# coq3 – Ubiquinone biosynthesis O-methyltransferase, mitochondrial in Danio rerio

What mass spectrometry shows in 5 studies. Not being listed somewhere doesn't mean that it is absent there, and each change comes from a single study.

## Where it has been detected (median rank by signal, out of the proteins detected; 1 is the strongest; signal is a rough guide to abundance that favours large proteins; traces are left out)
- ventricle: #1100 of 5000 (1 study)
- heart: #630 of 1200 (1 study)
- liver: #1400 of 5200 (1 study)
- atrium: #1500 of 5300 (1 study)
- PAC2 cells: #3200 of 6400 (1 study)
- larval trunk: #3900 of 5700 (1 study)

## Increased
- day 28 (late stationary phase) vs day 4 (early exponential phase) [zebrafish PAC2 embryonic cell line cultured cells]: 1.7x (n=3)